## yicN (Uncharacterized protein YicN) in Escherichia coli

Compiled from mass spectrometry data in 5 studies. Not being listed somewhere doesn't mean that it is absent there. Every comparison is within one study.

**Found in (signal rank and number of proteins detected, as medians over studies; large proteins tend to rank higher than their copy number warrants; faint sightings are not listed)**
biofilm | #1300 of 2400 (1 study)
cultured cells | #1500 of 2300 (3 studies, 1500 to 1800)

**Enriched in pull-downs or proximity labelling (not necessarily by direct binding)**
SecY-SPA pull-down vs control pull-down [anti-FLAG pull-downs of peptidisc-reconstituted membrane proteome from Escherichia coli K-12 cells]: quantified only in SecY bait (n=3)